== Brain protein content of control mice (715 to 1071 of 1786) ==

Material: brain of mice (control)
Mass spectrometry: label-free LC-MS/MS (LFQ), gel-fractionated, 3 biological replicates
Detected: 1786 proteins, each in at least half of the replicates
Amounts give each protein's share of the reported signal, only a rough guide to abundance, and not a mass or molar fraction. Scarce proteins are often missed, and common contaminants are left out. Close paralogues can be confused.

Rank	Gene	Description	Abundance (ppm)	Seen in
715	Hnrnpa2b1	Heterogeneous nuclear ribonucleoproteins A2/B1	140	3/3
716	Gcn1	Stalled ribosome sensor GCN1	140	3/3
717	Fmnl1	Formin-like protein 1	140	3/3
718	Rabggta	Geranylgeranyl transferase type-2 subunit alpha	140	3/3
719	Dip2c	Disco interacting protein 2 homolog C	130	3/3
720	Src	Proto-oncogene tyrosine-protein kinase Src	130	3/3
721	Camk4	Calcium/calmodulin-dependent protein kinase type IV	130	3/3
722	Mtco1	Cytochrome c oxidase subunit 1	130	3/3
723	Grin2a	Glutamate receptor ionotropic, NMDA 2A	130	3/3
724	Mecp2	Methyl-CpG-binding protein 2	130	2/3
725	Cpne4	Copine-4	130	3/3
726	Khsrp	Far upstream element-binding protein 2	130	3/3
727	Gucy1a2	Guanylate cyclase soluble subunit alpha-2	130	3/3
728	Agap2	Arf-GAP with GTPase, ANK repeat and PH domain-containing protein 2	130	3/3
729	Aldh18a1	Delta-1-pyrroline-5-carboxylate synthase	130	3/3
730	Gnl1	Guanine nucleotide-binding protein-like 1	130	3/3
731	Hba	Hemoglobin subunit alpha	130	3/3
732	Sh3glb2	Endophilin-B2	130	3/3
733	Nono	Non-POU domain-containing octamer-binding protein	130	3/3
734	Dync1i2	Cytoplasmic dynein 1 intermediate chain 2	130	3/3
735	Cdh13	Cadherin-13	130	3/3
736	Vdac3	Non-selective voltage-gated ion channel VDAC3	130	3/3
737	Rab3gap1	Rab3 GTPase-activating protein catalytic subunit	130	3/3
738	Exoc3	Exocyst complex component 3	130	3/3
739	Capn5	Calpain-5	130	3/3
740	Aldh5a1	Succinate-semialdehyde dehydrogenase, mitochondrial	130	3/3
741	Mal2	Protein MAL2	130	3/3
742	Slc17a6	Vesicular glutamate transporter 2	130	3/3
743	Cadm4	Cell adhesion molecule 4	130	3/3
744	Akap5	A-kinase anchor protein 5	130	3/3
745	Aldoc	Fructose-bisphosphate aldolase C	130	3/3
746	Hist1h2bp/H2bc12/H2bc4/…	Histone H2B type 1-P	130	3/3
747	Trappc8		130	3/3
748	Plcg1	1-phosphatidylinositol 4,5-bisphosphate phosphodiesterase gamma-1	130	3/3
749	Cpne1	Copine-1	130	3/3
750	Txnrd1	Thioredoxin reductase 1, cytoplasmic	130	3/3
751	Pkp4	Plakophilin-4	130	3/3
752	Ipo9	Importin-9	130	3/3
753	Elp1	Elongator complex protein 1	130	3/3
754	Plch2	1-phosphatidylinositol 4,5-bisphosphate phosphodiesterase eta-2	130	3/3
755	Hdlbp	Vigilin	130	3/3
756	Psd3	PH and SEC7 domain-containing protein 3	120	3/3
757	Exoc2	Exocyst complex component 2	120	3/3
758	Arhgap35	Rho GTPase-activating protein 35	120	3/3
759	Oplah	5-oxoprolinase	120	3/3
760	Msn	Moesin	120	3/3
761	Cacna2d2	Voltage-dependent calcium channel subunit alpha-2/delta-2	120	3/3
762	Chl1	Neural cell adhesion molecule L1-like protein	120	3/3
763	Pgbd5	PiggyBac transposable element-derived protein 5	120	3/3
764	Cpe	Carboxypeptidase E	120	3/3
765	Asap1	Arf-GAP with SH3 domain, ANK repeat and PH domain-containing protein 1	120	3/3
766	Dlst	Dihydrolipoyllysine-residue succinyltransferase component of 2-oxoglutarate dehydrogenase complex, mitochondrial	120	3/3
767	Abhd16a	Phosphatidylserine lipase ABHD16A	120	3/3
768	Farp1	FERM, ARHGEF and pleckstrin domain-containing protein 1	120	3/3
769	Scamp5	Secretory carrier-associated membrane protein 5	120	3/3
770	Crocc	Rootletin	120	3/3
771	Cttn	Src substrate cortactin	120	3/3
772	Fsd1	Fibronectin type III and SPRY domain-containing protein 1	120	3/3
773	Rrbp1	Ribosome-binding protein 1	120	3/3
774	Ndufb11	NADH dehydrogenase [ubiquinone] 1 beta subcomplex subunit 11, mitochondrial	120	3/3
775	Epm2aip1	EPM2A-interacting protein 1	120	3/3
776	Cars1	Cysteine--tRNA ligase, cytoplasmic	120	3/3
777	Sncb	Beta-synuclein	120	3/3
778	Ran	GTP-binding nuclear protein Ran	120	3/3
779	Add3	Gamma-adducin	120	3/3
780	Elmo2	Engulfment and cell motility protein 2	120	3/3
781	Itgav	Integrin alpha-V	120	3/3
782	Kif3a	Kinesin-like protein KIF3A	120	3/3
783	Trappc9	Trafficking protein particle complex subunit 9	120	3/3
784	Dnajc13	DnaJ heat shock protein family (Hsp40) member C13	110	3/3
785	Gja1	Gap junction alpha-1 protein	110	3/3
786	Eftud2	116 kDa U5 small nuclear ribonucleoprotein component	110	3/3
787	H4c1	Histone H4	110	3/3
788	Wasf1	Actin-binding protein WASF1	110	3/3
789	Ccdc88a	Girdin	110	3/3
790	G3bp2	Ras GTPase-activating protein-binding protein 2	110	3/3
791	Sfxn5	Sideroflexin-5	110	3/3
792	Myef2	Myelin expression factor 2	110	3/3
793	Wdr48	WD repeat-containing protein 48	110	3/3
794	Sort1	Sortilin	110	3/3
795	Strip1	Striatin-interacting protein 1	110	3/3
796	Isyna1	Inositol-3-phosphate synthase 1	110	3/3
797	Pik3r4	Phosphoinositide 3-kinase regulatory subunit 4	110	3/3
798	Cad	Multifunctional protein CAD	110	3/3
799	Trim28	Transcription intermediary factor 1-beta	110	3/3
800	Hspa12b	Heat shock 70 kDa protein 12B	110	3/3
801	Vwa5a	von Willebrand factor A domain-containing protein 5A	110	3/3
802	Mapk1	Mitogen-activated protein kinase 1	110	2/3
803	Rap1gap	Rap1 GTPase-activating protein 1	110	3/3
804	Lama3	Laminin subunit alpha-3	110	3/3
805	FAM120A	Constitutive coactivator of PPAR-gamma-like protein 1	110	3/3
806	Aldh2	Aldehyde dehydrogenase, mitochondrial	110	3/3
807	Ptpra	Receptor-type tyrosine-protein phosphatase alpha	110	3/3
808	Gldc	Glycine dehydrogenase (decarboxylating), mitochondrial	110	3/3
809	Pdhb	Pyruvate dehydrogenase E1 component subunit beta, mitochondrial	110	3/3
810	Map4	Microtubule-associated protein 4	110	3/3
811	Uqcrfs1	Cytochrome b-c1 complex subunit Rieske, mitochondrial	110	3/3
812	Arhgap5	Rho GTPase-activating protein 5	110	3/3
813	Gabra1	Gamma-aminobutyric acid receptor subunit alpha-1	110	3/3
814	Eif3b	Eukaryotic translation initiation factor 3 subunit B	110	3/3
815	Mtmr1	Phosphatidylinositol-3-phosphate phosphatase MTMR1	110	3/3
816	Ppm1h	Protein phosphatase 1H	110	3/3
817	Slc2a1	Solute carrier family 2, facilitated glucose transporter member 1	110	3/3
818	Uqcrc1	Cytochrome b-c1 complex subunit 1, mitochondrial	110	3/3
819	Sorcs2	VPS10 domain-containing receptor SorCS2	110	3/3
820	Gabrb3	Gamma-aminobutyric acid receptor subunit beta-3	110	3/3
821	Ptpn9	Tyrosine-protein phosphatase non-receptor type 9	110	3/3
822	Astn1	Astrotactin-1	110	3/3
823	Dip2a	Disco-interacting protein 2 homolog A	110	3/3
824	Syn3	Synapsin-3	100	3/3
825	Wdr37	WD repeat-containing protein 37	100	3/3
826	Septin5	Septin-5	100	3/3
827	Wars1	Tryptophan--tRNA ligase, cytoplasmic	100	3/3
828	Sec24c	SEC24 homolog C, COPII coat complex component	100	3/3
829	Acot11	Acyl-coenzyme A thioesterase 11	100	3/3
830	Slc9a1	Sodium/hydrogen exchanger 1	100	3/3
831	Pcyox1	Prenylcysteine oxidase 1	100	3/3
832	Micos10	MICOS complex subunit Mic10	100	2/3
833	Tenm2	Teneurin-2	100	3/3
834	Flot2	Flotillin-2	100	3/3
835	Pfas	Phosphoribosylformylglycinamidine synthase	99	3/3
836	Gfm1	Elongation factor G, mitochondrial	98	3/3
837	Exoc8	Exocyst complex component 8	98	3/3
838	Fry	Protein furry homolog	97	3/3
839	Entpd2	Ectonucleoside triphosphate diphosphohydrolase 2	97	3/3
840	Ube3a	Ubiquitin-protein ligase E3A	97	3/3
841	Cacng8	Voltage-dependent calcium channel gamma-8 subunit	97	3/3
842	Sacs	Sacsin	97	3/3
843	Atp9a	Probable phospholipid-transporting ATPase IIA	96	3/3
844	Shank2	SH3 and multiple ankyrin repeat domains protein 2	96	3/3
845	Vps52	Vacuolar protein sorting-associated protein 52 homolog	96	3/3
846	Pld3	5'-3' exonuclease PLD3	96	3/3
847	Exoc7	Exocyst complex component 7	96	3/3
848	Slc9a6	Sodium/hydrogen exchanger 6	96	3/3
849	Itpka	Inositol-trisphosphate 3-kinase A	96	3/3
850	Copb1	Coatomer subunit beta	95	3/3
851	Pde10a	cAMP and cAMP-inhibited cGMP 3',5'-cyclic phosphodiesterase 10A	95	2/3
852	Plxna2	Plexin-A2	95	3/3
853	Brinp1	BMP/retinoic acid-inducible neural-specific protein 1	95	3/3
854	Mmut	Methylmalonyl-CoA mutase, mitochondrial	94	3/3
855	Stum	Protein stum homolog	94	3/3
856	Atcay	Caytaxin	94	3/3
857	Ephx2	Bifunctional epoxide hydrolase 2	93	3/3
858	Copb2	Coatomer subunit beta'	93	3/3
859	Srgap2	SLIT-ROBO Rho GTPase-activating protein 2	93	3/3
860	Ckmt1	Creatine kinase U-type, mitochondrial	93	3/3
861	Mark2	Serine/threonine-protein kinase MARK2	92	3/3
862	Anks1b	Ankyrin repeat and sterile alpha motif domain-containing protein 1B	92	3/3
863	Fam171a2	Protein FAM171A2	92	2/3
864	Dgkz	Diacylglycerol kinase zeta	92	3/3
865	Kiaa1671	Uncharacterized protein KIAA1671	92	2/3
866	Slc12a6	Solute carrier family 12 member 6	91	3/3
867	Gprin1	G protein-regulated inducer of neurite outgrowth 1	91	2/3
868	Tnc	Tenascin	91	3/3
869	Micu3	Calcium uptake protein 3, mitochondrial	91	3/3
870	Rpl4	Large ribosomal subunit protein uL4	91	3/3
871	Plxnc1	Plexin-C1	91	3/3
872	Rab1a	Ras-related protein Rab-1A	91	3/3
873	Clcn4	H(+)/Cl(-) exchange transporter 4	91	3/3
874	Rptor	Regulatory-associated protein of mTOR	90	3/3
875	Ppfia2	Liprin-alpha-2	90	3/3
876	Ppp6r2	Serine/threonine-protein phosphatase 6 regulatory subunit 2	90	3/3
877	Rbmx	RNA-binding motif protein, X chromosome	90	3/3
878	Cpt1c	Palmitoyl thioesterase CPT1C	89	3/3
879	Agrn	Agrin	89	3/3
880	Cox6c	Cytochrome c oxidase subunit 6C	89	3/3
881	Mtmr9	Myotubularin-related protein 9	89	3/3
882	Daam1	Disheveled-associated activator of morphogenesis 1	89	3/3
883	Vps50	Syndetin	88	3/3
884	Pdpr	Pyruvate dehydrogenase phosphatase regulatory subunit, mitochondrial	88	3/3
885	Tbc1d10b	TBC1 domain family member 10B	88	3/3
886	Shank1	SH3 and multiple ankyrin repeat domains protein 1	86	3/3
887	Taok1	Serine/threonine-protein kinase TAO1	86	3/3
888	Bclaf1	Bcl-2-associated transcription factor 1	86	3/3
889	Nln	Neurolysin, mitochondrial	86	3/3
890	Iqgap2	Ras GTPase-activating-like protein IQGAP2	86	3/3
891	Gabrg2	Gamma-aminobutyric acid receptor subunit gamma-2	86	3/3
892	Pitpnm2	Membrane-associated phosphatidylinositol transfer protein 2	86	3/3
893	Snph	Syntaphilin	86	3/3
894	Acsl3	Fatty acid CoA ligase Acsl3	85	3/3
895	Ctnnd1	Catenin delta-1	85	3/3
896	Btbd17	BTB/POZ domain-containing protein 17	85	3/3
897	Adam11	Disintegrin and metalloproteinase domain-containing protein 11	85	3/3
898	Nisch	Nischarin	85	3/3
899	Stk39	STE20/SPS1-related proline-alanine-rich protein kinase	85	3/3
900	Arhgap26	Rho GTPase-activating protein 26	85	3/3
901	Ntrk2	BDNF/NT-3 growth factors receptor	85	3/3
902	Tjp1	Tight junction protein 1	85	3/3
903	Me2	NAD-dependent malic enzyme, mitochondrial	85	3/3
904	Nae1	NEDD8-activating enzyme E1 regulatory subunit	84	3/3
905	Thnsl1	Threonine synthase-like 1	84	3/3
906	Prmt5	Protein arginine N-methyltransferase 5	83	3/3
907	Ddx17	Probable ATP-dependent RNA helicase DDX17	83	3/3
908	Ccdc177	Coiled-coil domain-containing protein 177	82	3/3
909	Smpd3	Sphingomyelin phosphodiesterase 3	82	3/3
910	Sipa1l1	Signal-induced proliferation-associated 1-like protein 1	82	3/3
911	Grm1	Metabotropic glutamate receptor 1	82	3/3
912	Farsa	Phenylalanine--tRNA ligase alpha subunit	82	3/3
913	Ptprj	Receptor-type tyrosine-protein phosphatase eta	82	3/3
914	Flnb	Filamin-B	81	3/3
915	Micu1	Calcium uptake protein 1, mitochondrial	81	3/3
916	Cndp2	Cytosolic non-specific dipeptidase	81	3/3
917	Shank3	SH3 and multiple ankyrin repeat domains protein 3	81	3/3
918	Tnpo3	Transportin-3	81	3/3
919	Pacsin2	Protein kinase C and casein kinase substrate in neurons protein 2	80	3/3
920	Washc4	WASH complex subunit 4	80	3/3
921	Suclg1	Succinate--CoA ligase [ADP/GDP-forming] subunit alpha, mitochondrial	80	3/3
922	Arfgef3	Brefeldin A-inhibited guanine nucleotide-exchange protein 3	80	3/3
923	Naa15	N-alpha-acetyltransferase 15, NatA auxiliary subunit	79	3/3
924	Cyc1	Cytochrome c1, heme protein, mitochondrial	79	3/3
925	Cdc42bpa	Serine/threonine-protein kinase MRCK alpha	79	3/3
926	Ahi1	Jouberin	79	3/3
927	Acss1	Acetyl-coenzyme A synthetase 2-like, mitochondrial	79	3/3
928	Lmnb2	Lamin-B2	79	3/3
929	Mccc2	Methylcrotonoyl-CoA carboxylase beta chain, mitochondrial	79	3/3
930	Snx2	Sorting nexin-2	79	3/3
931	Trappc10	Trafficking protein particle complex subunit 10	79	3/3
932	Kif3b	Kinesin-like protein KIF3B	78	3/3
933	Rab3c	Ras-related protein Rab-3C	78	3/3
934	Got1	Aspartate aminotransferase, cytoplasmic	78	3/3
935	Ide	Insulin-degrading enzyme	77	3/3
936	Heatr5b	HEAT repeat-containing protein 5B	77	3/3
937	Snx1	Sorting nexin-1	77	3/3
938	Plxnd1	Plexin-D1	77	3/3
939	Pak3	Serine/threonine-protein kinase PAK 3	77	3/3
940	Kcna2	Potassium voltage-gated channel subfamily A member 2	77	3/3
941	Usp24	Ubiquitin carboxyl-terminal hydrolase 24	77	3/3
942	Chrm1	Muscarinic acetylcholine receptor M1	77	3/3
943	Ankfy1	Rabankyrin-5	77	3/3
944	Camkk2	Calcium/calmodulin-dependent protein kinase kinase 2	77	3/3
945	Napb	Beta-soluble NSF attachment protein	76	2/3
946	Gstm1	Glutathione S-transferase Mu 1	76	2/3
947	Srsf4	Serine/arginine-rich splicing factor 4	76	3/3
948	Prex1	Phosphatidylinositol 3,4,5-trisphosphate-dependent Rac exchanger 1 protein	76	3/3
949	Padi2	Protein-arginine deiminase type-2	76	3/3
950	Clasp2	CLIP-associating protein 2	76	3/3
951	Pcdh9	Protocadherin 9	76	3/3
952	Uba6	Ubiquitin-like modifier-activating enzyme 6	76	3/3
953	Rad23b	UV excision repair protein RAD23 homolog B	75	3/3
954	Septin3	Neuronal-specific septin-3	75	3/3
955	Txnrd2	Thioredoxin reductase 2, mitochondrial	75	3/3
956	Prpf19	Pre-mRNA-processing factor 19	75	3/3
957	Neo1	Neogenin	75	3/3
958	Hars1	Histidine--tRNA ligase, cytoplasmic	75	3/3
959	Otub1	Ubiquitin thioesterase OTUB1	75	3/3
960	Fus	RNA-binding protein FUS	75	3/3
961	Cadm3	Cell adhesion molecule 3	75	3/3
962	Stxbp3	Syntaxin-binding protein 3	74	3/3
963	Tnpo2	Transportin-2	74	3/3
964	Mt-Cyb	Cytochrome b	74	3/3
965	Pafah1b1	Platelet-activating factor acetylhydrolase IB subunit beta	74	3/3
966	Nrxn2	Neurexin-2	74	3/3
967	Chd4	Chromodomain-helicase-DNA-binding protein 4	74	3/3
968	Myo1b	Unconventional myosin-Ib	74	3/3
969	Tnik	Traf2 and NCK-interacting protein kinase	73	3/3
970	Ktn1	Kinectin	73	3/3
971	Ank1	Ankyrin-1	73	3/3
972	Copg1	Coatomer subunit gamma-1	73	3/3
973	Fkbp4	Peptidyl-prolyl cis-trans isomerase FKBP4	73	3/3
974	Pde4d	3',5'-cyclic-AMP phosphodiesterase 4D	72	3/3
975	Ppp1r21	Protein phosphatase 1 regulatory subunit 21	72	3/3
976	Lnpep	Leucyl-cystinyl aminopeptidase	72	3/3
977	Plcl1	Inactive phospholipase C-like protein 1	72	3/3
978	Anxa11	Annexin A11	72	3/3
979	Cracdl	Capping protein inhibiting regulator of actin like	72	2/3
980	Capza2	F-actin-capping protein subunit alpha-2	71	2/3
981	Fermt2	Fermitin family homolog 2	71	3/3
982	Adgrl1	Adhesion G protein-coupled receptor L1	71	3/3
983	Ccar2	Cell cycle and apoptosis regulator protein 2	71	3/3
984	Map7d1	MAP7 domain-containing protein 1	71	3/3
985	Rpl5	Large ribosomal subunit protein uL18	71	3/3
986	Atg7	Ubiquitin-like modifier-activating enzyme ATG7	70	3/3
987	Smap1	Stromal membrane-associated protein 1	70	3/3
988	Eif4g1	Eukaryotic translation initiation factor 4 gamma 1	70	3/3
989	Nptxr	Neuronal pentraxin receptor	70	3/3
990	Srpk2	SRSF protein kinase 2	70	3/3
991	Arpc1a	Actin-related protein 2/3 complex subunit 1A	70	3/3
992	Top2b	DNA topoisomerase 2-beta	70	3/3
993	Strn4	Striatin-4	70	3/3
994	Polr2a	DNA-directed RNA polymerase II subunit RPB1	69	3/3
995	Gnai1/Gnai3	Guanine nucleotide-binding protein G(i) subunit alpha-1	69	3/3
996	Vps33a	Vacuolar protein sorting-associated protein 33A	69	3/3
997	Acat1	Acetyl-CoA acetyltransferase, mitochondrial	69	3/3
998	Adcy1	Adenylate cyclase type 1	69	3/3
999	Qars1	Glutamine--tRNA ligase	69	3/3
1000	Ksr1	Kinase suppressor of Ras 1	69	2/3
1001	Nedd4l	E3 ubiquitin-protein ligase NEDD4-like	68	3/3
1002	Plaa	Phospholipase A-2-activating protein	68	3/3
1003	Trappc11	Trafficking protein particle complex subunit 11	68	3/3
1004	Dgke	Diacylglycerol kinase epsilon	68	3/3
1005	Llgl1	Lethal(2) giant larvae protein homolog 1	68	3/3
1006	Rpl6	Large ribosomal subunit protein eL6	67	3/3
1007	Braf	Serine/threonine-protein kinase B-raf	67	3/3
1008	Lrrc7	Leucine-rich repeat-containing protein 7	67	3/3
1009	Adgrl3	Adhesion G protein-coupled receptor L3	67	3/3
1010	Cpne7	Copine-7	67	3/3
1011	Cacnb4	Voltage-dependent L-type calcium channel subunit beta-4	66	3/3
1012	Itfg1	T-cell immunomodulatory protein	66	3/3
1013	Scn1a	Sodium channel protein type 1 subunit alpha	66	3/3
1014	Eif3d	Eukaryotic translation initiation factor 3 subunit D	66	3/3
1015	Atp6v0c	V-type proton ATPase 16 kDa proteolipid subunit c	65	3/3
1016	Jup	Junction plakoglobin	65	2/3
1017	Prodh	Proline dehydrogenase 1, mitochondrial	65	3/3
1018	Flii	Protein flightless-1 homolog	65	3/3
1019	Slc22a23	Solute carrier family 22 member 23	65	3/3
1020	Golga3	Golgin subfamily A member 3	65	3/3
1021	Cdc42	Cell division control protein 42 homolog	65	3/3
1022	Acan	Aggrecan core protein	64	3/3
1023	Ccdc47	PAT complex subunit CCDC47	64	3/3
1024	Nrdc	Nardilysin	64	3/3
1025	Gsk3a	Glycogen synthase kinase-3 alpha	64	3/3
1026	Safb	Scaffold attachment factor B1	64	3/3
1027	Vcam1	Vascular cell adhesion protein 1	64	2/3
1028	Rgs6	Regulator of G-protein signaling 6	64	3/3
1029	Pspc1	Paraspeckle component 1	64	3/3
1030	Strn	Striatin	63	3/3
1031	Rps4x	Small ribosomal subunit protein eS4	63	3/3
1032	Ptpn23	Tyrosine-protein phosphatase non-receptor type 23	63	3/3
1033	Lactb	Serine beta-lactamase-like protein LACTB, mitochondrial	63	3/3
1034	Rimbp2	RIMS-binding protein 2	63	3/3
1035	Bag6	Large proline-rich protein BAG6	63	3/3
1036	Negr1	Neuronal growth regulator 1	62	3/3
1037	Cyp46a1	Cholesterol 24-hydroxylase	62	3/3
1038	Dlgap1	Disks large-associated protein 1	62	3/3
1039	Ttll12	Tubulin--tyrosine ligase-like protein 12	62	3/3
1040	Mapk3	Mitogen-activated protein kinase 3	62	3/3
1041	Tf	Serotransferrin	62	3/3
1042	Cpd	Carboxypeptidase D	62	3/3
1043	Mycbp2	E3 ubiquitin-protein ligase MYCBP2	62	3/3
1044	Rasa3	Ras GTPase-activating protein 3	62	3/3
1045	Adgrb1	Adhesion G protein-coupled receptor B1	62	3/3
1046	Nop56	Nucleolar protein 56	61	3/3
1047	Slc38a3	Sodium-coupled neutral amino acid transporter 3	61	3/3
1048	Vps11	Vacuolar protein sorting-associated protein 11 homolog	61	3/3
1049	Appl1	DCC-interacting protein 13-alpha	61	3/3
1050	Hpca/Hpcal1	Neuron-specific calcium-binding protein hippocalcin	61	2/3
1051	Vps18	Vacuolar protein sorting-associated protein 18 homolog	61	3/3
1052	Thy1	Thy-1 membrane glycoprotein	61	3/3
1053	Agpat3	1-acyl-sn-glycerol-3-phosphate acyltransferase gamma	61	3/3
1054	Rap1gap2	Rap1 GTPase-activating protein 2	61	3/3
1055	Tbcd	Tubulin-specific chaperone D	61	3/3
1056	Atp13a1	Endoplasmic reticulum transmembrane helix translocase	60	3/3
1057	Ppp6r3	Serine/threonine-protein phosphatase 6 regulatory subunit 3	60	3/3
1058	Atl2	Atlastin-2	60	3/3
1059	Gucy1a1	Guanylate cyclase soluble subunit alpha-1	60	3/3
1060	Scarb2	Lysosome membrane protein 2	60	3/3
1061	Osbpl8	Oxysterol-binding protein-related protein 8	60	3/3
1062	Cnksr2	Connector enhancer of kinase suppressor of ras 2	60	3/3
1063	Plxnb2	Plexin-B2	60	3/3
1064	Snrnp70	U1 small nuclear ribonucleoprotein 70 kDa	60	3/3
1065	Oga	Protein O-GlcNAcase	60	3/3
1066	Cacnb1	Voltage-dependent L-type calcium channel subunit beta-1	59	3/3
1067	Stk32c	Serine/threonine-protein kinase 32C	59	3/3
1068	Mtmr2	Phosphatidylinositol-3,5-bisphosphate 3-phosphatase MTMR2	59	3/3
1069	Srrm2	Serine/arginine repetitive matrix protein 2	59	3/3
1070	Rac1/Rac2	Ras-related C3 botulinum toxin substrate 1	59	3/3
1071	Smc1a	Structural maintenance of chromosomes protein 1A	58	3/3